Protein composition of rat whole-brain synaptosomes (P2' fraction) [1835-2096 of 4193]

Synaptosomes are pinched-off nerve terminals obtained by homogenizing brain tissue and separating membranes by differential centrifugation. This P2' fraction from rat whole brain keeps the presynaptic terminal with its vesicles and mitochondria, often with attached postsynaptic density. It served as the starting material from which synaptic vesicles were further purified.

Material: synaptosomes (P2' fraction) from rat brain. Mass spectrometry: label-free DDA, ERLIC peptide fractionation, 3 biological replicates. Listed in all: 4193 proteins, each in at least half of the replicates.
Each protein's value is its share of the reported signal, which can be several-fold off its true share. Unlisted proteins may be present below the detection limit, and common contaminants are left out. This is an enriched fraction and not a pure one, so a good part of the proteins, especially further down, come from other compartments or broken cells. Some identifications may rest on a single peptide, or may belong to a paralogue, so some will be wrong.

1835. Rps7; 37 ppm
1836. Yars2; 37 ppm
1837. Cdk17; 37 ppm
1838. Wars; 37 ppm
1839. Ptprn2; 37 ppm
1840. Tenm2; 37 ppm
1841. Slc27a4; 37 ppm
1842. Stmn3; 37 ppm
1843. Ipo7; 36 ppm
1844. Rpl12; 36 ppm
1845. Mrps22; 36 ppm
1846. Rpl34; 36 ppm
1847. Abcd3; 36 ppm
1848. Tecpr1; 36 ppm
1849. Dpp7; 36 ppm
1850. Ttc7b; 36 ppm
1851. Shisa6; 36 ppm
1852. Hmox2; 36 ppm
1853. Snx27; 36 ppm
1854. Pcdhgc3; 36 ppm
1855. Ptprz1; 36 ppm
1856. Fam171a1; 36 ppm
1857. Psmc6; 36 ppm
1858. Agfg1; 36 ppm
1859. Ralb; 36 ppm
1860. Gsr; 36 ppm
1861. Map1s; 36 ppm
1862. Brinp1; 36 ppm
1863. Hmgcs2; 36 ppm
1864. Txndc17; 36 ppm
1865. Ampd2; 36 ppm
1866. Cpt1a; 35 ppm
1867. Ap1s1; 35 ppm
1868. LOC691716; 35 ppm
1869. Adissp; 35 ppm
1870. Phf3; 35 ppm, detected in 2 of 3
1871. Cdc42bpb; 35 ppm
1872. Mapk8; 35 ppm
1873. Timm22; 35 ppm
1874. Sugt1; 35 ppm
1875. RGD1565784; 35 ppm
1876. Rps17; 35 ppm
1877. Ngef; 35 ppm
1878. Agpat5; 35 ppm
1879. Prune2; 35 ppm
1880. Fundc2; 35 ppm
1881. H2aj; 35 ppm
1882. Rpl13a; 35 ppm
1883. Mesd; 35 ppm
1884. Fsd1; 35 ppm
1885. Clip2; 35 ppm
1886. Ccnyl1; 35 ppm
1887. Lamp1; 35 ppm
1888. Rpsa; 35 ppm
1889. Iba57; 35 ppm
1890. Mrps23; 35 ppm
1891. Rimbp2; 35 ppm
1892. Sparcl1; 35 ppm
1893. Slc7a10; 35 ppm
1894. Acaca; 34 ppm
1895. Appl1; 34 ppm
1896. LOC102551901; 34 ppm
1897. Ston2; 34 ppm, detected in 2 of 3
1898. Abhd10; 34 ppm
1899. Tf; 34 ppm
1900. Tmed10; 34 ppm
1901. Rbx1; 34 ppm
1902. Q6MG12 Uncharacterized protein C6orf136 homolog; 34 ppm
1903. Ptges2; 34 ppm
1904. Ehd4; 34 ppm
1905. Kars1; 34 ppm
1906. Sestd1; 34 ppm
1907. Rps16; 34 ppm
1908. Slc44a2; 34 ppm
1909. Dag1; 34 ppm
1910. Isca1; 34 ppm, detected in 2 of 3
1911. Brsk2; 34 ppm
1912. Slc25a24; 34 ppm
1913. Coq5; 34 ppm
1914. Sult4a1; 34 ppm
1915. Me1; 34 ppm
1916. Wdr48; 34 ppm
1917. Paics; 34 ppm
1918. Cyth2; 34 ppm
1919. Cyp46a1; 34 ppm
1920. Bcl2l13; 34 ppm
1921. RGD1309188; 33 ppm
1922. Arhgap32; 33 ppm
1923. Myo1d; 33 ppm
1924. Pepd; 33 ppm
1925. Rps14; 33 ppm
1926. Ly6e; 33 ppm
1927. Ptn; 33 ppm
1928. Prmt8; 33 ppm
1929. Tmx2; 33 ppm
1930. Hmgcs1; 33 ppm
1931. Uchl3; 33 ppm
1932. Adk; 33 ppm
1933. Dhodh; 33 ppm
1934. Snx16; 33 ppm, detected in 2 of 3
1935. Smpd3; 33 ppm
1936. Inpp4a; 33 ppm
1937. Gripap1; 33 ppm
1938. Rftn2; 33 ppm
1939. Rtcb; 33 ppm
1940. Ptgr2; 33 ppm
1941. Slc7a11; 33 ppm
1942. Btbd17; 33 ppm
1943. Camk1d; 33 ppm
1944. Arhgap21; 33 ppm
1945. RGD1559896; 33 ppm
1946. Glg1; 33 ppm
1947. Cdc42bpa; 33 ppm
1948. Hist2h2ac; 33 ppm
1949. Rcn2; 33 ppm
1950. Supv3l1; 33 ppm
1951. Gpc1; 33 ppm
1952. Ddb1; 33 ppm
1953. GLTP; 33 ppm
1954. Rmnd1; 33 ppm
1955. Nckipsd; 33 ppm
1956. Mark3; 33 ppm
1957. L2hgdh; 32 ppm
1958. Otof; 32 ppm
1959. Sipa1l1; 32 ppm
1960. Mob4; 32 ppm
1961. Ripor2; 32 ppm
1962. Rps25; 32 ppm
1963. Lamc3; 32 ppm
1964. Afdn; 32 ppm
1965. Dnaja4; 32 ppm
1966. Utrn; 32 ppm, detected in 2 of 3
1967. Psmd11; 32 ppm
1968. Arfip2; 32 ppm
1969. Slc7a8; 32 ppm
1970. Fn3krp; 32 ppm
1971. Llgl1; 32 ppm
1972. Cops2; 32 ppm
1973. Bcr; 32 ppm
1974. Map7d2; 32 ppm
1975. Amt; 32 ppm
1976. Exosc1; 32 ppm
1977. Rpl27; 32 ppm
1978. Hnrnph1; 32 ppm
1979. Cep162; 32 ppm
1980. Lrrc8a; 32 ppm
1981. Kcnd2; 32 ppm
1982. Cd99l2; 32 ppm
1983. Agl; 32 ppm
1984. Pex14; 32 ppm
1985. Coasy; 32 ppm
1986. Camsap3; 32 ppm
1987. Aifm3; 32 ppm
1988. Pls3; 32 ppm
1989. Wipf3; 32 ppm
1990. Rpl35; 32 ppm
1991. Chkb; 31 ppm
1992. LOC100359687; 31 ppm
1993. Srr; 31 ppm
1994. Osbp2; 31 ppm
1995. Mrps28; 31 ppm
1996. Mapk8ip3; 31 ppm
1997. Mtmr1; 31 ppm
1998. Snd1; 31 ppm
1999. Coq7; 31 ppm
2000. Acy1a; 31 ppm
2001. Ergic1; 31 ppm
2002. Cep112; 31 ppm, detected in 2 of 3
2003. Traf3; 31 ppm
2004. Numb; 31 ppm
2005. Pgp; 31 ppm
2006. Spg7; 31 ppm
2007. Vgf; 31 ppm
2008. Camkk1; 31 ppm
2009. Pibf1; 31 ppm
2010. Slk; 31 ppm
2011. Ablim3; 31 ppm
2012. Thnsl1; 31 ppm
2013. Tspan2; 31 ppm
2014. Csnk1d; 31 ppm
2015. Pfdn2; 31 ppm
2016. Carmil2; 31 ppm
2017. Myh15; 31 ppm
2018. Mrps6; 31 ppm
2019. Atat1; 30 ppm
2020. Ndufaf1; 30 ppm
2021. Pars2; 30 ppm
2022. Fkbp1b; 30 ppm
2023. Atp9a; 30 ppm
2024. Snx6; 30 ppm
2025. Prickle2; 30 ppm
2026. Rps21; 30 ppm
2027. Nlgn1; 30 ppm
2028. Arl15; 30 ppm
2029. Pitpnb; 30 ppm
2030. Naca; 30 ppm
2031. Fam73b; 30 ppm
2032. Map4k4; 30 ppm, detected in 2 of 3
2033. Prpsap1; 30 ppm
2034. Rab23; 30 ppm
2035. Rps27; 30 ppm
2036. Vps52; 30 ppm
2037. Ccdc58; 30 ppm
2038. Psmb3; 30 ppm
2039. Cox15; 30 ppm
2040. Ap3s1; 30 ppm
2041. Agap1; 30 ppm
2042. Prkar1b; 30 ppm
2043. Rars1; 30 ppm
2044. Cpne2; 30 ppm, detected in 2 of 3
2045. Slc25a16; 30 ppm
2046. Txndc12; 30 ppm
2047. Psmd3; 30 ppm
2048. Tfg; 30 ppm
2049. Zc2hc1a; 30 ppm
2050. Timm21; 30 ppm
2051. Slc14a1; 30 ppm
2052. Gipc1; 30 ppm
2053. Efr3a; 30 ppm
2054. Ndufaf4; 30 ppm
2055. Dctn4; 30 ppm
2056. Tpd52l1; 29 ppm
2057. Ubxn1; 29 ppm
2058. Kif3a; 29 ppm
2059. Adprhl2; 29 ppm
2060. Exoc1; 29 ppm
2061. Tspan3; 29 ppm
2062. Sssca1; 29 ppm
2063. Abhd12; 29 ppm
2064. Maip1; 29 ppm
2065. Nedd4l; 29 ppm
2066. Mrps9; 29 ppm
2067. Pitpnm1; 29 ppm
2068. Th; 29 ppm
2069. Adcy5; 29 ppm
2070. Htra2; 29 ppm
2071. Slc22a23; 29 ppm
2072. Cul5; 29 ppm
2073. Serpinb6; 29 ppm
2074. Sirt3; 29 ppm
2075. Tmem132a; 29 ppm
2076. Pyroxd2; 29 ppm
2077. Gprc5b; 29 ppm
2078. Stxbp6; 29 ppm
2079. Fam131b; 29 ppm
2080. Spcs1; 29 ppm
2081. Thop1; 29 ppm
2082. Txlng; 29 ppm
2083. Eif2d; 29 ppm, detected in 2 of 3
2084. Ppp6c; 29 ppm
2085. Copg1; 29 ppm, detected in 2 of 3
2086. Cops6; 29 ppm
2087. Rab13; 29 ppm
2088. Ttyh3; 29 ppm
2089. Ak5; 29 ppm
2090. Epm2aip1; 29 ppm
2091. Hdlbp; 29 ppm
2092. Arhgap26; 29 ppm
2093. Ptpn9; 29 ppm
2094. Grm4; 28 ppm
2095. Mrps35; 28 ppm
2096. Fhl1; 28 ppm